Mus musculus Cilia- and flagella-associated protein 65 (Cfap65)

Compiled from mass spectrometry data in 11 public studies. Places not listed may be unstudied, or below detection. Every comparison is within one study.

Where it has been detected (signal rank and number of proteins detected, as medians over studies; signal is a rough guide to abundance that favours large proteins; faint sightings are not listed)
spermatocytes: no. 260 of 7000 (1 study)
rod photoreceptors: no. 180 of 1100 (1 study)
spermatogonia: no. 860 of 7300 (1 study)
3T3-L1 adipocytes: no. 600 of 3000 (1 study)
round spermatids: no. 1200 of 7000 (1 study)
sperm: no. 2200 of 4600 (2 studies, 2200 to 2300)
spleen T cells: no. 2000 of 3300 (1 study)
spleen: no. 3300 of 7800 (2 studies, 3200 to 3400)
femur: no. 4200 of 6200 (1 study)
testis: no. 5100 of 8400 (1 study)

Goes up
Lactobacillus reuteri lysate vs untreated, day 2 of differentiation [3T3-L1 adipocytes differentiated in culture]: 4.3-fold (n=4)
4 weeks vs 1 week of age [brain of C57BL/6J mice]: 2.4-fold (n=9)
medium from Atg7 knockout adipocytes vs medium from wild type adipocytes, both on high-fat diet [medium conditioned for 24 h by gonadal white adipose tissue adipocytes from high-fat-diet-fed mice]: 1.7-fold (n=4)
4 weeks vs 1 week of age [kidney of C57BL/6J mice]: 12-fold (n=10)
4 weeks vs 1 week of age [liver of C57BL/6J mice]: 6.6-fold (n=10)
4 weeks vs 1 week of age [spleen of C57BL/6J mice]: 4.1-fold (n=10)